== ACT-1 (Actin) in Triticum aestivum ==

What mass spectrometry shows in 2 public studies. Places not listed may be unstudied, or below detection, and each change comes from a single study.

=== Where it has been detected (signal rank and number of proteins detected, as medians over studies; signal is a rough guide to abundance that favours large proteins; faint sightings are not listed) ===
endosperm transfer cells: #290 of 900 (1 study)
starchy endosperm: #300 of 830 (1 study)
aleurone: #370 of 810 (1 study)
sub-aleurone: #360 of 710 (1 study)
root: #1500 of 6100 (1 study)